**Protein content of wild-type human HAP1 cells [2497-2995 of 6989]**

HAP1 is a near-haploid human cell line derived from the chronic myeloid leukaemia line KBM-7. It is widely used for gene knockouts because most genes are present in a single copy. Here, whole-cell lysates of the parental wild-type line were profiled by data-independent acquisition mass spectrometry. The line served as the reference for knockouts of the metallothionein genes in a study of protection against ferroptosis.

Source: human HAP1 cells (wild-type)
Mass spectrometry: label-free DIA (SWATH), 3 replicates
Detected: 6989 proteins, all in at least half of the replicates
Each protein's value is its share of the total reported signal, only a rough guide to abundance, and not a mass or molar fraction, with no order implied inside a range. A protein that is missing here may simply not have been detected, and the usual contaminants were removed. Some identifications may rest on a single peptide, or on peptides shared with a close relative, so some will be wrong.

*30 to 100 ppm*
AACS, Acetoacetyl-CoA synthetase
AAK1, AP2-associated protein kinase 1
AAMP, Angio-associated migratory cell protein
AAR2, Protein AAR2 homolog
ABCF3, ATP-binding cassette sub-family F member 3
ABI2, Abl interactor 2
ACADSB, Short/branched chain specific acyl-CoA dehydrogenase, mitochondrial
ACBD3, Golgi resident protein GCP60
ACTR10, Actin-related protein 10
ADAM10, Disintegrin and metalloproteinase domain-containing protein 10
ADD3, Gamma-adducin
AGO2, Protein argonaute-2
AKAP13, A-kinase anchor protein 13
AKT1, RAC-alpha serine/threonine-protein kinase
ALDH16A1, Aldehyde dehydrogenase family 16 member A1
ALDH6A1, Methylmalonate-semialdehyde/malonate-semialdehyde dehydrogenase [acylating], mitochondrial
ALG5, Dolichyl-phosphate beta-glucosyltransferase
ANAPC1, Anaphase-promoting complex subunit 1
ANAPC2, Anaphase-promoting complex subunit 2
ANKZF1, tRNA endonuclease ANKZF1
ANLN, Anillin
AP1S2, AP-1 complex subunit sigma-2
AP3S1, AP-3 complex subunit sigma-1
ARFGAP2, ADP-ribosylation factor GTPase-activating protein 2
ARHGAP35, Rho GTPase-activating protein 35
ARHGEF2, Rho guanine nucleotide exchange factor 2
ARHGEF6, Rho guanine nucleotide exchange factor 6
ARHGEF7, Rho guanine nucleotide exchange factor 7
ARL2BP, ADP-ribosylation factor-like protein 2-binding protein
ARMC6, Armadillo repeat-containing protein 6
ARMCX3, Armadillo repeat-containing X-linked protein 3
ARRB2, Beta-arrestin-2
ASAH1, Acid ceramidase
ASCC2, Activating signal cointegrator 1 complex subunit 2
ASPH, Aspartyl/asparaginyl beta-hydroxylase
ASRGL1, Isoaspartyl peptidase/L-asparaginase
ATAD2, ATPase family AAA domain-containing protein 2
ATG16L1, Autophagy-related protein 16-1
ATG7, Ubiquitin-like modifier-activating enzyme ATG7
ATP2B1, Plasma membrane calcium-transporting ATPase 1
ATP6V1D, V-type proton ATPase subunit D
AUP1, Lipid droplet-regulating VLDL assembly factor AUP1
AURKB, Aurora kinase B
B4GAT1, Beta-1,4-glucuronyltransferase 1
BAIAP2, BAR/IMD domain-containing adapter protein 2
BCS1L, Mitochondrial chaperone BCS1
BNIP1, Vesicle transport protein SEC20
BPHL, Serine hydrolase BPHL
C11orf54, Ester hydrolase C11orf54
C1D, Nuclear nucleic acid-binding protein C1D
CALD1, Caldesmon
CARHSP1, Calcium-regulated heat-stable protein 1
CASP8, Caspase-8
CCDC22, Coiled-coil domain-containing protein 22
CCDC25, Coiled-coil domain-containing protein 25
CCDC51, Mitochondrial potassium channel
CCND3, G1/S-specific cyclin-D3
CCS, Copper chaperone for superoxide dismutase
CD2BP2, CD2 antigen cytoplasmic tail-binding protein 2
CDC16, Cell division cycle protein 16 homolog
CDC27, Cell division cycle protein 27 homolog
CDC40, Pre-mRNA-processing factor 17
CDH2, Cadherin-2
CDK5RAP1, Mitochondrial tRNA methylthiotransferase CDK5RAP1
CDK5RAP2, CDK5 regulatory subunit-associated protein 2
CDK7, Cyclin-dependent kinase 7
CECR2, Chromatin remodeling regulator CECR2
CENPF, Centromere protein F
CEPT1, Choline/ethanolaminephosphotransferase 1
CHAC2, Glutathione-specific gamma-glutamylcyclotransferase 2
CHD3, Chromodomain-helicase-DNA-binding protein 3
CHD7, Chromodomain-helicase-DNA-binding protein 7
CHD8, Chromodomain-helicase-DNA-binding protein 8
CHEK1, Serine/threonine-protein kinase Chk1
CHID1, Chitinase domain-containing protein 1
CHMP1B, Charged multivesicular body protein 1b
CHMP2B, Charged multivesicular body protein 2b
CHMP4B, Charged multivesicular body protein 4b
CHRAC1, Chromatin accessibility complex protein 1
CKAP2, Cytoskeleton-associated protein 2
CLASP2, CLIP-associating protein 2
CLP1, Polyribonucleotide 5'-hydroxyl-kinase Clp1
CMSS1, Protein CMSS1
CNOT11, CCR4-NOT transcription complex subunit 11
CNOT9, CCR4-NOT transcription complex subunit 9
CNPY2, Protein canopy homolog 2
CNPY3, Protein canopy homolog 3
COA7, Cytochrome c oxidase assembly factor 7
COG7, Conserved oligomeric Golgi complex subunit 7
COIL, Coilin
COMMD8, COMM domain-containing protein 8
CRABP1, Cellular retinoic acid-binding protein 1
CREB1, Cyclic AMP-responsive element-binding protein 1
CREBBP, CREB-binding protein
CRNKL1, Crooked neck-like protein 1
CSNK1E, Casein kinase I isoform epsilon
CTDSPL2, CTD small phosphatase-like protein 2
CTTNBP2NL, CTTNBP2 N-terminal-like protein
CWC22, Pre-mRNA-splicing factor CWC22 homolog
CXADR, Coxsackievirus and adenovirus receptor
CZIB, CXXC motif containing zinc binding protein
DAG1, Dystroglycan 1
DAGLB, Diacylglycerol lipase-beta
DBR1, Lariat debranching enzyme
DCTPP1, dCTP pyrophosphatase 1
DDAH2, Putative hydrolase DDAH2
DEF6, Differentially expressed in FDCP 6 homolog
DERA, Deoxyribose-phosphate aldolase
DHRS4, Dehydrogenase/reductase SDR family member 4
DHTKD1, 2-oxoadipate dehydrogenase complex component E1
DHX33, ATP-dependent RNA helicase DHX33
DIMT1, Dimethyladenosine transferase
DNAJB4, DnaJ homolog subfamily B member 4
DNAJC10, DnaJ homolog subfamily C member 10
DNAJC21, DnaJ homolog subfamily C member 21
DNPEP, Aspartyl aminopeptidase
DNTTIP2, Deoxynucleotidyltransferase terminal-interacting protein 2
DOP1B, Protein DOP1B
DPF2, Zinc finger protein ubi-d4
DPH5, Diphthine methyl ester synthase
DR1, Protein Dr1
DST, Dystonin
DTL, Denticleless protein homolog
DUS3L, tRNA-dihydrouridine(47) synthase [NAD(P)(+)]-like
DUSP12, Dual specificity protein phosphatase 12
EBNA1BP2, Probable rRNA-processing protein EBP2
ECD, Protein ecdysoneless homolog
ECI2, Enoyl-CoA delta isomerase 2
EDRF1, Erythroid differentiation-related factor 1
EEFSEC, Selenocysteine-specific elongation factor
EHMT2, Histone-lysine N-methyltransferase EHMT2
EIF2D, Eukaryotic translation initiation factor 2D
ELMOD2, ELMO domain-containing protein 2
ELOA, Elongin-A
EMC4, ER membrane protein complex subunit 4
EPHA2, Ephrin type-A receptor 2
ERGIC3, Endoplasmic reticulum-Golgi intermediate compartment protein 3
ESF1, ESF1 homolog
ETHE1, Persulfide dioxygenase ETHE1, mitochondrial
EXOC2, Exocyst complex component 2
EXOC4, Exocyst complex component 4
EXOC7, Exocyst complex component 7
EXOC8, Exocyst complex component 8
EXOSC4, Exosome complex component RRP41
EZH2, Histone-lysine N-methyltransferase EZH2
FAM136A, Protein FAM136A
FAM3C, Protein FAM3C
FASTKD5, FAST kinase domain-containing protein 5, mitochondrial
FECH, Ferrochelatase, mitochondrial
FIS1, Mitochondrial fission 1 protein
FKBP2, Peptidyl-prolyl cis-trans isomerase FKBP2
FKBP7, Peptidyl-prolyl cis-trans isomerase FKBP7
FLAD1, FAD synthase
FN1, Fibronectin
FNBP1, Formin-binding protein 1
FOXK1, Forkhead box protein K1
FRG1, Protein FRG1
GAK, Cyclin-G-associated kinase
GALE, UDP-glucose 4-epimerase
GALK1, Galactokinase
GATAD2A, Transcriptional repressor p66-alpha
GATD1, Glutamine amidotransferase-like class 1 domain-containing protein 1
GCC2, GRIP and coiled-coil domain-containing protein 2
GCSH, Glycine cleavage system H protein, mitochondrial
GINS3, DNA replication complex GINS protein PSF3
GLB1, Beta-galactosidase
GM2A, Ganglioside GM2 activator
GMFB, Glia maturation factor beta
GMPPB, Mannose-1-phosphate guanylyltransferase catalytic subunit beta
GNL2, Nucleolar GTP-binding protein 2
GOLGA4, Golgin subfamily A member 4
GOPC, Golgi-associated PDZ and coiled-coil motif-containing protein
GPAA1, GPI-anchor transamidase component GPAA1
GPC3, Glypican-3
GPD1L, Glycerol-3-phosphate dehydrogenase 1-like protein
GPKOW, G-patch domain and KOW motifs-containing protein
GSK3B, Glycogen synthase kinase-3 beta
GSTA4, Glutathione S-transferase A4
GSTZ1, Maleylacetoacetate isomerase
GTF3C2, General transcription factor 3C polypeptide 2
HAGH, Hydroxyacylglutathione hydrolase, mitochondrial
HAX1, HCLS1-associated protein X-1
HCLS1, Hematopoietic lineage cell-specific protein
HDAC6, Protein deacetylase HDAC6
HDDC2, 5'-deoxynucleotidase HDDC2
HDGFL3, Hepatoma-derived growth factor-related protein 3
HDHD2, Haloacid dehalogenase-like hydrolase domain-containing protein 2
HEBP1, Heme-binding protein 1
HEBP2, Heme-binding protein 2
HECTD3, E3 ubiquitin-protein ligase HECTD3
HLTF, Helicase-like transcription factor
HPF1, Histone PARylation factor 1
HPSE, Heparanase
HS1BP3, HCLS1-binding protein 3
HS2ST1, Heparan sulfate 2-O-sulfotransferase 1
HSPA13, Heat shock 70 kDa protein 13
IFT25, Intraflagellar transport protein 25 homolog
IKBIP, Inhibitor of nuclear factor kappa-B kinase-interacting protein
INCENP, Inner centromere protein
INPPL1, Phosphatidylinositol 3,4,5-trisphosphate 5-phosphatase 2
INTS3, Integrator complex subunit 3
INTS9, Integrator complex subunit 9
IPO8, Importin-8
IQGAP2, Ras GTPase-activating-like protein IQGAP2
IQGAP3, Ras GTPase-activating-like protein IQGAP3
IRF3, Interferon regulatory factor 3
ITCH, E3 ubiquitin-protein ligase Itchy homolog
ITPK1, Inositol-tetrakisphosphate 1-kinase
IVD, Isovaleryl-CoA dehydrogenase, mitochondrial
JMJD6, Bifunctional arginine demethylase and lysyl-hydroxylase JMJD6
JUND, Transcription factor JunD
KANK1, KN motif and ankyrin repeat domain-containing protein 1
KATNA1, Katanin p60 ATPase-containing subunit A1
KDM2A, Lysine-specific demethylase 2A
KDM3B, Lysine-specific demethylase 3B
KDSR, 3-ketodihydrosphingosine reductase
KLC2, Kinesin light chain 2
KNTC1, Kinetochore-associated protein 1
KYAT3, Kynurenine--oxoglutarate transaminase 3
L2HGDH, L-2-hydroxyglutarate dehydrogenase, mitochondrial
LAMC1, Laminin subunit gamma-1
LARP7, La-related protein 7
LDOC1, Protein LDOC1
LEMD2, LEM domain-containing protein 2
LIPA, Lysosomal acid lipase/cholesteryl ester hydrolase
LLGL1, Lethal(2) giant larvae protein homolog 1
LRRC57, Leucine-rich repeat-containing protein 57
LSM12, Protein LSM12
LYPLAL1, Lysophospholipase-like protein 1
MACF1, Microtubule-actin cross-linking factor 1, isoforms 1/2/3/4/5
MAD1L1, Mitotic spindle assembly checkpoint protein MAD1
MAIP1, m-AAA protease-interacting protein 1, mitochondrial
MAN2C1, Alpha-mannosidase 2C1
MAP1S, Microtubule-associated protein 1S
MAP2K6, Dual specificity mitogen-activated protein kinase kinase 6
MAP7D3, MAP7 domain-containing protein 3
MAPKAPK2, MAP kinase-activated protein kinase 2
MAPRE2, Microtubule-associated protein RP/EB family member 2
MARCKS, Myristoylated alanine-rich C-kinase substrate
MCAM, Cell surface glycoprotein MUC18
MCOLN3, Mucolipin-3
METTL13, eEF1A lysine and N-terminal methyltransferase
METTL5, rRNA N(6)-adenosine-methyltransferase METTL5
MGST2, Microsomal glutathione S-transferase 2
MICOS10, MICOS complex subunit MIC10
MIEN1, Migration and invasion enhancer 1
MON2, Protein MON2 homolog
MOSPD2, Motile sperm domain-containing protein 2
MPHOSPH10, U3 small nucleolar ribonucleoprotein protein MPP10
MPST, 3-mercaptopyruvate sulfurtransferase
MRPL10, Large ribosomal subunit protein uL10m
MRPL20, Large ribosomal subunit protein bL20m
MRPL43, Large ribosomal subunit protein mL43
MRPL47, Large ribosomal subunit protein uL29m
MRPL9, Large ribosomal subunit protein bL9m
MRPS11, Small ribosomal subunit protein uS11m
MRPS31, Small ribosomal subunit protein mS31
MRPS7, Small ribosomal subunit protein uS7m
MTCH1, Mitochondrial carrier homolog 1
MTCL2, Microtubule cross-linking factor 2
MTR, Methionine synthase
MYO3B, Myosin-IIIb
NAA11, N-alpha-acetyltransferase 11
NAA20, N-alpha-acetyltransferase 20
NAT14, Probable N-acetyltransferase 14
NCAPD3, Condensin-2 complex subunit D3
NCDN, Neurochondrin
NCK1, SH2/SH3 adapter protein NCK1
NDRG2, Protein NDRG2
NDUFA5, NADH dehydrogenase [ubiquinone] 1 alpha subcomplex subunit 5
NDUFAF3, NADH dehydrogenase [ubiquinone] 1 alpha subcomplex assembly factor 3
NDUFB4, NADH dehydrogenase [ubiquinone] 1 beta subcomplex subunit 4
NDUFC2, NADH dehydrogenase [ubiquinone] 1 subunit C2
NDUFS4, NADH dehydrogenase [ubiquinone] iron-sulfur protein 4, mitochondrial
NECTIN2, Nectin-2
NEDD4, E3 ubiquitin-protein ligase NEDD4
NEK9, Serine/threonine-protein kinase Nek9
NELFA, Negative elongation factor A
NELFCD, Negative elongation factor C/D
NEMF, Ribosome quality control complex subunit NEMF
NHERF1, Na(+)/H(+) exchange regulatory cofactor NHE-RF1
NHLRC2, NHL repeat-containing protein 2
NIBAN2, Protein Niban 2
NME7, Nucleoside diphosphate kinase homolog 7
NOL10, Nucleolar protein 10
NPEPL1, Probable aminopeptidase NPEPL1
NRBP1, Nuclear receptor-binding protein
NRF1, Nuclear respiratory factor 1
NRM, Nurim
NSUN5, 28S rRNA (cytosine-C(5))-methyltransferase
NT5C, 5'(3')-deoxyribonucleotidase, cytosolic type
NT5C2, Cytosolic purine 5'-nucleotidase
NUFIP2, FMR1-interacting protein NUFIP2
NVL, Nuclear valosin-containing protein-like
NXT1, NTF2-related export protein 1
OAS2, 2'-5'-oligoadenylate synthase 2
OCRL, Inositol polyphosphate 5-phosphatase OCRL
ORC3, Origin recognition complex subunit 3
ORC4, Origin recognition complex subunit 4
OSBP2, Oxysterol-binding protein 2
OSBPL9, Oxysterol-binding protein-related protein 9
OSTF1, Osteoclast-stimulating factor 1
OTUD6B, Deubiquitinase OTUD6B
PAAF1, Proteasomal ATPase-associated factor 1
PAF1, RNA polymerase II-associated factor 1 homolog
PAK1IP1, p21-activated protein kinase-interacting protein 1
PARD6B, Partitioning defective 6 homolog beta
PAXBP1, PAX3- and PAX7-binding protein 1
PBRM1, Protein polybromo-1
PDCD4, Programmed cell death protein 4
PDPN, Podoplanin
PFDN1, Prefoldin subunit 1
PFDN6, Prefoldin subunit 6
PHF8, Histone lysine demethylase PHF8
PIGT, GPI-anchor transamidase component PIGT
PIP4K2C, Phosphatidylinositol 5-phosphate 4-kinase type-2 gamma
PISD, Phosphatidylserine decarboxylase proenzyme, mitochondrial
PITRM1, Presequence protease, mitochondrial
PKLR, Pyruvate kinase PKLR
PLBD2, Putative phospholipase B-like 2
PLCB3, 1-phosphatidylinositol 4,5-bisphosphate phosphodiesterase beta-3
PLCL2, Inactive phospholipase C-like protein 2
PLD3, 5'-3' exonuclease PLD3
PLEKHA5, Pleckstrin homology domain-containing family A member 5
PML, Protein PML
POGLUT3, Protein O-glucosyltransferase 3
POLR3A, DNA-directed RNA polymerase III subunit RPC1
POTEI, POTE ankyrin domain family member I
PPIC, Peptidyl-prolyl cis-trans isomerase C
PPIG, Peptidyl-prolyl cis-trans isomerase G
PPP1R8, Nuclear inhibitor of protein phosphatase 1
PPP3R1, Calcineurin subunit B type 1
PPP4R2, Serine/threonine-protein phosphatase 4 regulatory subunit 2
PPWD1, Peptidylprolyl isomerase domain and WD repeat-containing protein 1
PRIM2, DNA primase large subunit
PRKCD, Protein kinase C delta type
PRPF38B, Pre-mRNA-splicing factor 38B
PRPF39, Pre-mRNA-processing factor 39
PRPSAP1, Phosphoribosyl pyrophosphate synthase-associated protein 1
PSTPIP2, Proline-serine-threonine phosphatase-interacting protein 2
PTGES2, Prostaglandin E synthase 2
PTGR2, Prostaglandin reductase 2
PTK7, Inactive tyrosine-protein kinase 7
PURA, Transcriptional activator protein Pur-alpha
PUS1, Pseudouridylate synthase 1 homolog
QSOX1, Sulfhydryl oxidase 1
QSOX2, Sulfhydryl oxidase 2
QTRT2, Queuine tRNA-ribosyltransferase accessory subunit 2
RAB23, Ras-related protein Rab-23
RAB3D, Ras-related protein Rab-3D
RAP1B, Ras-related protein Rap-1b
RAP1GDS1, Rap1 GTPase-GDP dissociation stimulator 1
RBBP5, Retinoblastoma-binding protein 5
RBM15, RNA-binding protein 15
RBM26, RNA-binding protein 26
RBM27, RNA-binding protein 27
RBM34, RNA-binding protein 34
RBM41, RNA-binding protein 41
RBMS1, RNA-binding motif, single-stranded-interacting protein 1
RBMX2, RNA-binding motif protein, X-linked 2
RCC1L, RCC1-like G exchanging factor-like protein
RCN2, Reticulocalbin-2
RDH13, Retinol dehydrogenase 13
RHPN2, Rhophilin-2
RIOX1, Ribosomal oxygenase 1
RMDN3, Regulator of microtubule dynamics protein 3
RNF126, E3 ubiquitin-protein ligase RNF126
RNF20, E3 ubiquitin-protein ligase BRE1A
ROCK2, Rho-associated protein kinase 2
RP2, Protein XRP2
RPAP3, RNA polymerase II-associated protein 3
RPL35, Large ribosomal subunit protein uL29
RPL36, Large ribosomal subunit protein eL36
RPL36A, Large ribosomal subunit protein eL42
RRAS2, Ras-related protein R-Ras2
RRP8, Ribosomal RNA-processing protein 8
RSF1, Remodeling and spacing factor 1
RWDD1, RWD domain-containing protein 1
RWDD4, RWD domain-containing protein 4
S100A8, Protein S100-A8
S100A9, Protein S100-A9
SAC3D1, SAC3 domain-containing protein 1
SAMHD1, Deoxynucleoside triphosphate triphosphohydrolase SAMHD1
SCAMP1, Secretory carrier-associated membrane protein 1
SCAMP3, Secretory carrier-associated membrane protein 3
SCAMP4, Secretory carrier-associated membrane protein 4
SCARB2, Lysosome membrane protein 2
SCCPDH, Saccharopine dehydrogenase-like oxidoreductase
SCO2, Protein SCO2 homolog, mitochondrial
SEC24A, Protein transport protein Sec24A
SEC24B, Protein transport protein Sec24B
SELENOH, Selenoprotein H
SERPINB1, Leukocyte elastase inhibitor
SH3GLB2, Endophilin-B2
SHCBP1, SHC SH2 domain-binding protein 1
SHMT1, Serine hydroxymethyltransferase, cytosolic
SLC25A15, Mitochondrial ornithine transporter 1
SLC25A22, Mitochondrial glutamate carrier 1
SLC27A2, Long-chain fatty acid transport protein 2
SLC27A4, Long-chain fatty acid transport protein 4
SLC30A1, Proton-coupled zinc antiporter SLC30A1
SLC35B2, Adenosine 3'-phospho 5'-phosphosulfate transporter 1
SLC39A10, Zinc transporter ZIP10
SLC5A6, Sodium-dependent multivitamin transporter
SMAP1, Stromal membrane-associated protein 1
SMAP2, Stromal membrane-associated protein 2
SMIM20, Small integral membrane protein 20
SMYD3, Histone-lysine N-methyltransferase SMYD3
SNTB2, Beta-2-syntrophin
SORT1, Sortilin
SPAG9, C-Jun-amino-terminal kinase-interacting protein 4
SPCS2, Signal peptidase complex subunit 2
SPG21, Maspardin
SPTLC1, Serine palmitoyltransferase 1
SPTLC2, Serine palmitoyltransferase 2
SQLE, Squalene monooxygenase
SQSTM1, Sequestosome-1
SRPK2, SRSF protein kinase 2
SSH3, Protein phosphatase Slingshot homolog 3
SSU72, RNA polymerase II subunit A C-terminal domain phosphatase SSU72
STAMBP, STAM-binding protein
STEEP1, STING ER exit protein
STRN3, Striatin-3
STX12, Syntaxin-12
STXBP1, Syntaxin-binding protein 1
STXBP3, Syntaxin-binding protein 3
SUZ12, Polycomb protein SUZ12
SVIL, Supervillin
SYMPK, Symplekin
SYNJ2BP, Synaptojanin-2-binding protein
TAF2, Transcription initiation factor TFIID subunit 2
TASOR2, Protein TASOR 2
TATDN1, Deoxyribonuclease TATDN1
TBC1D23, TBC1 domain family member 23
TFB2M, Dimethyladenosine transferase 2, mitochondrial
TFCP2, Alpha-globin transcription factor CP2
TGFBI, Transforming growth factor-beta-induced protein ig-h3
THOC6, THO complex subunit 6
TIMM17B, Mitochondrial import inner membrane translocase subunit Tim17-B
TIMM21, Mitochondrial import inner membrane translocase subunit Tim21
TIMMDC1, Complex I assembly factor TIMMDC1, mitochondrial
TKFC, Triokinase/FMN cyclase
TMED7, Transmembrane emp24 domain-containing protein 7
TMEM11, Transmembrane protein 11, mitochondrial
TMEM165, Putative divalent cation/proton antiporter TMEM165
TMEM205, Transmembrane protein 205
TMEM245, Transmembrane protein 245
TMT1A, Thiol S-methyltransferase TMT1A
TNKS1BP1, 182 kDa tankyrase-1-binding protein
TNS3, Tensin-3
TOP3A, DNA topoisomerase 3-alpha
TOR1AIP2, Torsin-1A-interacting protein 2
TP53RK, EKC/KEOPS complex subunit TP53RK
TPP1, Tripeptidyl-peptidase 1
TRIP10, Cdc42-interacting protein 4
TSEN34, tRNA-splicing endonuclease subunit Sen34
TTC27, Tetratricopeptide repeat protein 27
TTF2, Transcription termination factor 2
TUBGCP2, Gamma-tubulin complex component 2
TUBGCP3, Gamma-tubulin complex component 3
TUBGCP4, Gamma-tubulin complex component 4
UAP1, UDP-N-acetylhexosamine pyrophosphorylase
UBE2A, Ubiquitin-conjugating enzyme E2 A
UBE2G2, Ubiquitin-conjugating enzyme E2 G2
UBE2Q1, Ubiquitin-conjugating enzyme E2 Q1
UBE4A, Ubiquitin conjugation factor E4 A
UBFD1, Ubiquitin domain-containing protein UBFD1
UBP1, Upstream-binding protein 1
URI1, Unconventional prefoldin RPB5 interactor 1
USP19, Ubiquitin carboxyl-terminal hydrolase 19
USP24, Ubiquitin carboxyl-terminal hydrolase 24
USP3, Ubiquitin carboxyl-terminal hydrolase 3
USP8, Ubiquitin carboxyl-terminal hydrolase 8
UTP3, Something about silencing protein 10
VAC14, Protein VAC14 homolog
VKORC1L1, Vitamin K epoxide reductase complex subunit 1-like protein 1
VPS25, Vacuolar protein-sorting-associated protein 25
VPS33A, Vacuolar protein sorting-associated protein 33A
VPS36, Vacuolar protein-sorting-associated protein 36
VPS52, Vacuolar protein sorting-associated protein 52 homolog
VPS53, Vacuolar protein sorting-associated protein 53 homolog
WAPL, Wings apart-like protein homolog
WASF1, Actin-binding protein WASF1
WASH6P, WAS protein family homolog 6
WDFY1, WD repeat and FYVE domain-containing protein 1
WDR33, pre-mRNA 3' end processing protein WDR33
WDR45B, WD repeat domain phosphoinositide-interacting protein 3
WDR70, WD repeat-containing protein 70
WLS, Protein wntless homolog
YES1, Tyrosine-protein kinase Yes
YLPM1, YLP motif-containing protein 1
YME1L1, ATP-dependent zinc metalloprotease YME1L1
YTHDC1, YTH domain-containing protein 1
YTHDF3, YTH domain-containing family protein 3
ZCCHC3, Zinc finger CCHC domain-containing protein 3
ZFPL1, Zinc finger protein-like 1
ZMYM4, Zinc finger MYM-type protein 4
ZNF512, Zinc finger protein 512
ZNRD2, Protein ZNRD2